Gpatch4 (G patch domain-containing protein 4), Mus musculus

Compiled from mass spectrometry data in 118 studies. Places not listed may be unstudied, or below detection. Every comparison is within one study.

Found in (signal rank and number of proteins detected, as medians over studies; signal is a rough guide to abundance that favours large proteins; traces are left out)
- E0771 cells [no. 1100 of 6000 (1 study)]
- ML-1 cells [no. 1400 of 7000 (1 study)]
- B16-F10 cells [no. 1600 of 7400 (1 study)]
- MH22a cells [no. 1800 of 6300 (1 study)]
- MIN6 cells [no. 2500 of 8300 (1 study)]
- BMA3.1A7 cells [no. 2300 of 5500 (1 study)]
- Pfa1 cells [no. 2000 of 4100 (1 study)]
- B cells [no. 2700 of 7000 (2 studies, 2300 to 3100)]
- J774A.1 cells [no. 2500 of 5900 (1 study)]
- Neuro-2a cells [no. 2800 of 6900 (3 studies, 2200 to 3000)]
- immortalized bone marrow-derived macrophages [no. 2700 of 6300 (1 study)]
- pancreatic cancer cells [no. 2900 of 7100 (1 study)]
- embryonic fibroblasts [no. 2900 of 6900 (9 studies, middle half 2700 to 4000)]
- BV-2 cells [no. 2800 of 6200 (3 studies, 2000 to 4100)]
- pancreatic cancer organoids [no. 2600 of 5100 (1 study)]
- colon epithelium (Mus musculus with Citrobacter rodentium) [no. 2900 of 6300 (1 study)]
- embryonic stem cells [no. 2800 of 5300 (20 studies, middle half 2400 to 3200)]
- RAW264.7 cells [no. 3000 of 6200 (1 study)]
- preCFU-E bone marrow progenitors [no. 2600 of 4400 (1 study)]
- CD8+ T cells [no. 3300 of 6800 (9 studies, middle half 2300 to 4000)]
- activated CD4+ T cells [no. 2700 of 4600 (2 studies, 2700 to 2800)]
- pluripotent stem cells [no. 3400 of 7000 (1 study)]
- lung adenocarcinoma cells [no. 3000 of 5500 (1 study)]
- Th2 cells [no. 3500 of 7200 (2 studies, 3000 to 4000)]
- kidney medullary cells [no. 2700 of 4200 (1 study)]
- NIH-3T3 cells [no. 3400 of 6800 (3 studies, 3000 to 3800)]
- head [no. 3200 of 5800 (1 study)]
- lymph node T cells [no. 3500 of 7000 (1 study)]
- Ba/F3 cells [no. 3200 of 5700 (1 study)]
- blood progenitor cells [no. 3900 of 8300 (1 study)]
- hepatoma cells [no. 4000 of 8600 (1 study)]
- somites [no. 3800 of 7500 (1 study)]
- CGR8 cells [no. 3400 of 6000 (1 study)]
- anterior presomitic mesoderm [no. 3800 of 7500 (1 study)]
- IMG microglial cells [no. 3900 of 7700 (2 studies, 3700 to 4100)]
- embryo [no. 3400 of 5700 (1 study)]
- posterior presomitic mesoderm [no. 3900 of 7400 (1 study)]
- activated B cells [no. 4000 of 7800 (2 studies, 2600 to 5400)]
- cytotoxic T cells [no. 3800 of 6400 (4 studies, 3300 to 4300)]
- MEF cells [no. 3400 of 5100 (1 study)]
- T cells [no. 3900 of 6800 (2 studies, 3700 to 4100)]
- gastruloids [no. 3400 of 5000 (1 study)]
- Th17 cells [no. 3700 of 6000 (1 study)]
- cancer-associated fibroblasts [no. 3600 of 5500 (1 study)]
- embryo head [no. 4200 of 7400 (1 study)]
- cortical neurons [no. 4600 of 8600 (1 study)]
- CD4+ T cells [no. 4300 of 7200 (4 studies, 3600 to 4700)]
- mIMCD3 cells [no. 3800 of 5400 (1 study)]
- LLC cells [no. 3800 of 5500 (1 study)]
- MutuDC cells [no. 4200 of 6400 (1 study)]
- colon epithelial cells [no. 4600 of 7700 (1 study)]
- muscle stem cells [no. 4500 of 6900 (1 study)]
- spleen [no. 4800 of 7600 (2 studies, 3400 to 6300)]
- Hepa 1-6 cells [no. 5000 of 7800 (1 study)]
- spermatogonia [no. 5100 of 7300 (1 study)]
- fibroblasts [no. 5300 of 7900 (1 study)]

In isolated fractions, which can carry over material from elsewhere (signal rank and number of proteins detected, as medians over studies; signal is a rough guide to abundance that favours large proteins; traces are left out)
- pluripotent stem cells, chromatin [no. 670 of 5600 (1 study)]
- embryonic stem cells, chromatin [no. 870 of 3700 (4 studies, 340 to 940)]
- embryonic stem cells, nucleus [no. 1400 of 6700 (1 study)]

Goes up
- LPS + IL-4 stimulation vs naive [primary B cells from mouse lymph nodes, activated in culture]: 14× (n=3)
- CD3/CD28 activation for 24 h vs non-stimulated, empty vector [primary CD4+ T cells from mice transduced with an empty vector]: 1.8× (n=4)
- CD3/CD28 activation for 48 h vs non-stimulated, empty vector [primary CD4+ T cells from mice transduced with an empty vector]: 2.1× (n=4)
- CD3/CD28 stimulation for 48 h vs not stimulated, Foxk1 knockout [CD8+ T cells from wild-type mice]: 2.8× (n=4)
- wild-type C. rodentium-attached cells (6 dpi) vs uninfected [EpCAM+ colonic epithelial cells sorted from distal colon of C57BL/6 mice]: 1.7× (n=3)
- CRM12 C. rodentium-attached cells (6 dpi) vs uninfected [EpCAM+ colonic epithelial cells sorted from distal colon of C57BL/6 mice]: 2× (n=3)
- Lonp1 siRNA knockdown (48 h) vs non-targeting siRNA [immortalized mouse embryonic fibroblasts]: quantified only in LONP1 KD (n=3)
- 72 h of epiblast-like cell induction vs untreated [mouse embryonic stem cells (E14TG2a) differentiated towards epiblast-like cells]: 1.6× (n=4)
- LPS (6 h) vs untreated [immortalized mouse macrophages (wild type)]: 3.3× (n=3)
- LPS (24 h) vs untreated [immortalized mouse macrophages (wild type)]: 3.1× (n=3)
- LPS (6 h) vs untreated, in MARCKS knockout cells [immortalized mouse macrophages with CRISPR MARCKS knockout]: 3.5× (n=3)
- LPS (24 h) vs untreated, in MARCKS knockout cells [immortalized mouse macrophages with CRISPR MARCKS knockout]: 4× (n=3)
- wild-type Citrobacter rodentium infection vs uninfected [intestinal epithelial cells isolated from the colon of mice]: 2.8× (n=2)
- liver-specific Lonp1 knockout vs wild type [liver of mice]: 3.3× (n=3)
- low arginine vs normal arginine medium, both with DMSO [mouse MBEC4 brain microvascular endothelial cells]: 1.8× (n=3)
- Ndufs4 knockout vs non-targeting control [allograft tumors of mouse melanoma cells grown in C57BL/6 mice]: 1.4× (n=4)
- IL-1β and IL-23 (psoriatic) vs IL-7 alone (homeostatic) [in vitro-expanded IL-17-producing γδ T cells from mouse lymph nodes]: 1.5× (n=12)

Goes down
- Myc knockout vs control [splenic follicular B cells from mice, sorted and activated in culture with anti-IgM and IL-4 for 24 h]: 3.1× (n=3)
- MYCi361 vs untreated, both activated [primary B cells from mouse lymph nodes]: 1.6× (n=3)
- TLR9 ligand added vs none, in wild-type B cells stimulated with anti-IgM and anti-CD40 [splenic CD23+ B cells from mice, purified and stimulated in vitro]: 1.4× (n=4)
- TLR9 ligand added vs none, in Rock1 knockout B cells stimulated with anti-IgM and anti-CD40 [splenic CD23+ B cells from mice, purified and stimulated in vitro]: 1.5× (n=4)
- Compound 27 Elovl1 inhibitor (5 days) vs vehicle [cytoplasmic fraction of bone marrow cells from INR leukemic mice co-cultured with bone marrow endothelial cells]: 1.6× (n=3)
- C. rodentium-attached vs non-attached cells, wild-type infection at 6 dpi [EpCAM+ colonic epithelial cells sorted from distal colon of C57BL/6 mice]: 2× (n=3)
- C. rodentium-attached vs non-attached cells, CRM12 infection at 6 dpi [EpCAM+ colonic epithelial cells sorted from distal colon of C57BL/6 mice]: 1.4× (n=3)
- 2i + LIF medium vs serum + LIF medium [chromatin purified by SPACE from 46C mouse embryonic stem cells]: 2.3× (n=2)
- Ctu1 knockout vs control, both with 50 nM rapamycin [mouse EPP2 pancreatic cancer cells with doxycycline-induced Cas9]: 1.9× (n=5)
- Elp3 knockout vs control, both with 50 nM rapamycin [mouse EPP2 pancreatic cancer cells with doxycycline-induced Cas9]: 1.8× (n=5)
- 50 nM rapamycin (40 h) vs DMSO in Ctu1 knockout cells [mouse EPP2 pancreatic cancer cells with doxycycline-induced Cas9]: 1.7× (n=5)

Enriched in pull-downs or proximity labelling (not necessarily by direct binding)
- HA-IKZF1 wild-type pull-down vs control cells pull-down [anti-HA pull-downs from mouse B3 pre-B cells]: quantified only in IKZF1 wild type (n=3)
- BirA*-Roquin-1 pull-down vs BirA* alone [streptavidin pull-downs of BirA*-fusion proximity labeling in mouse embryonic fibroblasts (MEFs)]: 4.3× (n=4)
- flow-sorted mitotic chromosomes vs mitotic lysate pellet [mitotic lysate pellet of metaphase-arrested mouse E14Tg2a embryonic stem cells]: 4.2× (n=3)
- FLAG-Eif4a2 isoform 1 pull-down vs empty FLAG vector [anti-FLAG pull-downs from Eif4a2-knockout mouse embryonic stem cells]: quantified only in Eif4a2 iso1 (n=3)
- MCM2-TurboID pull-down vs control [streptavidin pull-downs of biotinylated proteins from S-phase synchronized mouse NIH3T3 cells]: quantified only in MCM2 (n=2)
- POLE3-TurboID pull-down vs control [streptavidin pull-downs of biotinylated proteins from S-phase synchronized mouse NIH3T3 cells]: quantified only in POLE3 (n=2)
- POLE4-TurboID pull-down vs control [streptavidin pull-downs of biotinylated proteins from S-phase synchronized mouse NIH3T3 cells]: quantified only in POLE4 (n=2)
- Biotin-pd7SK pull-down vs scrambled Biotin-scr control [streptavidin pull-downs with biotinylated RNA oligonucleotides from lysate of mouse NSC-34 cells]: 6.2× (n=3)

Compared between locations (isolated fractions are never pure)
- RFP-positive vs reporter-negative cells [FACS-sorted cells from mouse embryonic stem cell-derived gastruloids]: 1.6× lower (n=3)
- preCFU-E vs preMegE, both wild type [Mus musculus]: 1.7× higher (n=3)

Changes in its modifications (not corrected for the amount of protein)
- S130 phosphorylation (Q3TFK5): quizartinib (24 h) vs untreated [mouse Ba/F3 cells expressing FLT3-ITD with the insertion in the juxtamembrane domain]: 2× lower (n=4)
- S130 phosphorylation (Q3TFK5): day 3 vs day 1 after plating, Erk1 R84H [mouse NIH3T3 cell clones stably expressing human Erk1]: 2.3× lower (n=3)
- S258 phosphorylation (Q3TFK5): insulin (100 nM, 10 min) vs no insulin, in dexamethasone-treated cells [mouse 3T3-L1 adipocytes differentiated in culture]: 2× lower (n=4)
- S273 phosphorylation (Q3TFK5): Ybx1 shRNA knockdown vs non-targeting shRNA [mouse Ba/F3 pro-B cells expressing JAK2 V617F]: quantified only in Ybx1 knockdown (n=4)
- T138 phosphorylation (Q3TFK5): quizartinib (24 h) vs untreated [mouse Ba/F3 cells expressing FLT3-ITD with the insertion in the juxtamembrane domain]: 2.4× lower (n=4)